== PA1857, DUF808 domain-containing protein, Pseudomonas aeruginosa [Q9I2N8] ==

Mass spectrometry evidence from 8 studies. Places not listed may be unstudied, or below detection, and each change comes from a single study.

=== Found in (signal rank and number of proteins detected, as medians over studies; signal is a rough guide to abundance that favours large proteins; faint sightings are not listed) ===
- cultured cells (Pseudomonas aeruginosa with Pseudomonas phage WCHPA-P1) [no. 640 of 3400 (1 study)]
- cultured cells (Pseudomonas aeruginosa with Pseudomonas phage phiKZ) [no. 1500 of 3000 (2 studies, 1100 to 1900)]
- cultured cells [no. 1800 of 3500 (6 studies, 1500 to 2800)]
- intracellular in epithelial cells (Pseudomonas aeruginosa with Homo sapiens) [no. 2900 of 4200 (1 study)]

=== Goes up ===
- Pseudomonas aeruginosa clinical isolate LESB58 grown in cation-adjusted Mueller-Hinton broth | carbenicillin (4 h) vs untreated 4 h control | 8.4x (n=4)

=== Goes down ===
- Pseudomonas aeruginosa clinical isolate LESB58 grown in cation-adjusted Mueller-Hinton broth | hydrogen peroxide (2 h) vs untreated 2 h control | 3x (n=4)